## RAB3GAP2 RAB3 GTPase activating non-catalytic protein subunit 2 in Bos taurus

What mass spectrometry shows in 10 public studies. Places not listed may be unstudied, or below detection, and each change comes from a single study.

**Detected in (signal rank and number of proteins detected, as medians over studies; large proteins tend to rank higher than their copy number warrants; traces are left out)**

- arcuate nucleus  no. 470 of 4300 (1 study)
- embryo  no. 430 of 1700 (1 study)
- 8-12 cell embryo  no. 450 of 1600 (1 study)
- 4-6 cell embryo  no. 590 of 1600 (1 study)
- MDBK cells  no. 830 of 3100 (1 study)
- MDBK cells (Bos taurus with Caprine alphaherpesvirus 1)  no. 870 of 3100 (1 study)
- kidney  no. 1200 of 5200 (1 study)
- anterior pituitary  no. 1300 of 3800 (1 study)
- granulosa cells  no. 1700 of 4100 (1 study)
- testis  no. 2000 of 4400 (1 study)
- myoblasts  no. 2200 of 4800 (1 study)
- submandibular gland  no. 2000 of 3100 (1 study)